Title: FACT complex subunit SSRP1 (ssrp1b) in Danio rerio

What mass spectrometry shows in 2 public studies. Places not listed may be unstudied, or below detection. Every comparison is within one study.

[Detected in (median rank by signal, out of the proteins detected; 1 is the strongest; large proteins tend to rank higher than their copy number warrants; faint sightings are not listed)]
- embryo; no. 670 of 1500 (1 study)
- PAC2 cells; no. 4000 of 6400 (1 study)

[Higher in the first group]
- day 28 (late stationary phase) vs day 4 (early exponential phase) [zebrafish PAC2 embryonic cell line cultured cells]: 2× (n=3)
- day 18 (early stationary phase) vs day 7 (mid-exponential phase) [zebrafish PAC2 embryonic cell line cultured cells]: 1.8× (n=3)